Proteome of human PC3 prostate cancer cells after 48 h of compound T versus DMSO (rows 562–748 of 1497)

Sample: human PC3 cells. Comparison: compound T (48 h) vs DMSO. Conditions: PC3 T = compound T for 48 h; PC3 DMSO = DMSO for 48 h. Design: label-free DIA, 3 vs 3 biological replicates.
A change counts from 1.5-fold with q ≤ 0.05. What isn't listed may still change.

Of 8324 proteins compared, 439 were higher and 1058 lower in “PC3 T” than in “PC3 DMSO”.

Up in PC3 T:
gene	fold change	same direction in	q
CYP2S1	1.7-fold	3/3	0.02
ALDH6A1	1.7-fold	3/3	0.004
CES2	1.7-fold	3/3	0.004
CTH	1.7-fold	3/3	0.006
CYCS	1.7-fold	3/3	0.002
CEP120	1.7-fold	3/3	0.005
GCLC	1.7-fold	3/3	0.003
SLC4A4	1.7-fold	3/3	0.04
CDS2	1.7-fold	3/3	0.009
RETSAT	1.7-fold	3/3	0.02
UGGT1	1.7-fold	3/3	0.001
PSAT1	1.7-fold	3/3	0.002
RUSF1	1.7-fold	3/3	0.02
WARS1	1.7-fold	3/3	0.01
MANF	1.7-fold	3/3	0.002
DYSF	1.7-fold	3/3	0.005
CYB5B	1.7-fold	3/3	0.005
USP53	1.7-fold	3/3	0.004
CCN3	1.7-fold	3/3	0.006
ICAM1	1.7-fold	3/3	0.005
TMED5	1.7-fold	3/3	0.009
SH3RF1	1.7-fold	3/3	0.0008
GLCE	1.7-fold	3/3	0.004
TLCD4	1.7-fold	3/3	0.02
FHIT	1.7-fold	3/3	0.02
CLCN6	1.7-fold	3/3	0.01
SEMA5A	1.7-fold	3/3	0.04
MACROD1	1.7-fold	3/3	0.002
SUCO	1.7-fold	3/3	0.01
GALNT4	1.7-fold	3/3	0.001
CHID1	1.7-fold	3/3	0.0009
PLEKHF2	1.7-fold	3/3	0.001
SEC24D	1.7-fold	3/3	0.0008
WIPI1	1.7-fold	3/3	0.003
FBXL15	1.6-fold	3/3	0.01
NMRK1	1.6-fold	3/3	0.04
TVP23C/TVP23B	1.6-fold	3/3	0.01
BTN2A1	1.6-fold	3/3	0.008
GALK2	1.6-fold	3/3	0.003
CPT1A	1.6-fold	3/3	0.02
MOSPD2	1.6-fold	3/3	0.01
NEBL	1.6-fold	3/3	0.03
LONRF2	1.6-fold	2/2	0.04
NDUFAF6	1.6-fold	3/3	0.02
CDIPT	1.6-fold	3/3	0.03
ENTPD5	1.6-fold	3/3	0.01
OSCP1	1.6-fold	3/3	0.01
NKAP	1.6-fold	3/3	0.008
MAP4K3	1.6-fold	3/3	0.001
TANK	1.6-fold	3/3	0.006
TMEM53	1.6-fold	3/3	0.03
BTBD8	1.6-fold	3/3	0.02
MFN2	1.6-fold	3/3	0.004
ANO10	1.6-fold	3/3	0.03
ECH1	1.6-fold	3/3	0.005
TM7SF2	1.6-fold	3/3	0.04
EPB41L5	1.6-fold	3/3	0.003
LYRM1	1.6-fold	3/3	0.04
SLC4A7	1.6-fold	3/3	0.004
PIGL	1.6-fold	3/3	0.04
CHKB	1.6-fold	3/3	0.004
SCARB2	1.6-fold	3/3	0.01
TRIM16	1.6-fold	3/3	0.005
HSD17B4	1.6-fold	3/3	0.001
DHRS7B	1.6-fold	3/3	0.03
DNAJC1	1.6-fold	3/3	0.02
TNFRSF10B	1.6-fold	3/3	0.003
POTEI	1.6-fold	3/3	0.005
PXMP2	1.6-fold	3/3	0.007
PSPH	1.6-fold	3/3	0.009
SRPRA	1.6-fold	3/3	0.03
MYEF2	1.6-fold	3/3	0.001
MAN2A1	1.6-fold	3/3	0.002
RBM47	1.6-fold	3/3	0.005
FERMT2	1.6-fold	3/3	0.001
GALNT7	1.6-fold	3/3	0.002
CORO2A	1.6-fold	3/3	0.007
PGM2L1	1.6-fold	3/3	0.001
DHRS7	1.6-fold	3/3	0.03
WWOX	1.6-fold	3/3	0.04
KAT5	1.6-fold	3/3	0.03
SELENOM	1.6-fold	3/3	0.01
PHGDH	1.6-fold	3/3	0.02
TTN	1.6-fold	3/3	0.004
B3GNT5	1.6-fold	3/3	0.01
TOR2A	1.6-fold	3/3	0.04
SELENOS	1.6-fold	3/3	0.01
MIA3	1.6-fold	3/3	0.006
ABCB8	1.6-fold	3/3	0.02
MGST3	1.6-fold	3/3	0.02
DNAJC3	1.6-fold	3/3	0.01
SLC20A2	1.6-fold	3/3	0.007
GBA2	1.6-fold	3/3	0.001
ALDH4A1	1.6-fold	3/3	0.005

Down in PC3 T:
gene	fold change	same direction in	q
STYX	2.6-fold	3/3	0.0002
TIFA	2.6-fold	2/2	0.008
PLPP3	2.6-fold	3/3	0.0007
FDX1	2.6-fold	3/3	9e-05
RB1	2.6-fold	3/3	8e-05
FBXO28	2.6-fold	3/3	0.0004
RPS6KA4	2.6-fold	3/3	0.0007
BUB1B	2.6-fold	3/3	0.0002
ARID5B	2.6-fold	3/3	0.03
TOPORS	2.6-fold	2/2	0.002
DUSP22	2.6-fold	3/3	0.004
CCN2	2.6-fold	3/3	0.0003
SBNO1	2.6-fold	3/3	0.0004
MRPL13	2.6-fold	3/3	0.0001
SORL1	2.5-fold	3/3	0.0005
USP22	2.5-fold	3/3	0.001
RXRA	2.5-fold	3/3	0.006
LMO4	2.5-fold	3/3	0.003
KLHDC2	2.5-fold	3/3	0.0007
LRRC42	2.5-fold	2/2	0.007
FOXP4	2.5-fold	3/3	0.002
FAM111A	2.5-fold	3/3	0.001
TMEM129	2.5-fold	2/2	0.04
PPT1	2.5-fold	3/3	0.001
ATR	2.5-fold	3/3	0.0002
KCTD15	2.5-fold	3/3	0.0008
DLGAP5	2.5-fold	3/3	0.003
SMPD1	2.5-fold	3/3	0.001
TAFAZZIN	2.5-fold	3/3	0.007
KLHL11	2.5-fold	3/3	0.0005
FAM89B	2.5-fold	3/3	0.002
ZMYM1	2.5-fold	3/3	0.0004
VANGL1	2.5-fold	3/3	0.002
NUCB1	2.5-fold	3/3	0.0005
MARCHF7	2.4-fold	3/3	0.01
PBK	2.4-fold	3/3	0.0001
ZBTB33	2.4-fold	3/3	0.0002
E2F1	2.4-fold	2/2	0.03
SGCB	2.4-fold	2/2	0.02
KIF2C	2.4-fold	3/3	0.0001
LDB1	2.4-fold	3/3	0.0008
TBC1D16	2.4-fold	2/2	0.006
DNAJB6	2.4-fold	3/3	0.0009
NEK4	2.4-fold	3/3	0.004
ANTXR1	2.4-fold	3/3	0.001
PCBP4	2.4-fold	3/3	0.0009
DCAF4	2.4-fold	2/2	0.002
RLF	2.4-fold	3/3	0.008
TMX2	2.4-fold	3/3	0.01
KDM5B	2.4-fold	3/3	0.02
TYK2	2.4-fold	3/3	0.0005
POLA2	2.4-fold	3/3	0.0002
GRPR	2.4-fold	3/3	0.005
ZMYM3	2.4-fold	3/3	0.0008
RBIS	2.4-fold	3/3	0.0009
MCMBP	2.4-fold	3/3	0.0001
CCDC85C	2.4-fold	3/3	0.002
ENDOG	2.4-fold	3/3	0.0004
DDX28	2.4-fold	3/3	0.002
NSD1	2.3-fold	2/2	0.01
OBI1	2.3-fold	3/3	0.0005
LRR1	2.3-fold	3/3	0.0006
VRK2	2.3-fold	3/3	0.006
WRAP73	2.3-fold	3/3	0.0009
KCTD2	2.3-fold	2/2	0.01
ELF2	2.3-fold	3/3	0.0008
NUF2	2.3-fold	3/3	0.001
CLPTM1L	2.3-fold	3/3	0.008
TRUB2	2.3-fold	3/3	0.002
COX7A2L	2.3-fold	3/3	0.005
SIRPA	2.3-fold	3/3	0.0005
TCEAL4	2.3-fold	3/3	0.006
IGFBP4	2.3-fold	3/3	0.001
FBXO11	2.3-fold	3/3	0.001
ZFAND5	2.3-fold	3/3	0.0004
ANTXR2	2.3-fold	3/3	0.007
ZBTB4	2.3-fold	2/2	0.01
SEC14L1	2.3-fold	3/3	0.0004
TONSL	2.3-fold	3/3	0.0003
IQGAP3	2.3-fold	3/3	0.0002
NACC2	2.3-fold	3/3	0.002
DPYSL4	2.3-fold	3/3	0.008
TMEM223	2.3-fold	3/3	0.02
JAG1	2.3-fold	3/3	0.002
HSPG2	2.3-fold	3/3	0.0002
ERAL1	2.3-fold	3/3	0.001
CDH11	2.3-fold	3/3	0.0005
MRC2	2.3-fold	3/3	0.0005
MIB2	2.3-fold	3/3	0.0008
BUD23	2.3-fold	3/3	0.0002
CEP78	2.3-fold	3/3	0.001
FAM32A	2.3-fold	3/3	0.0004
FBN2	2.3-fold	3/3	0.0001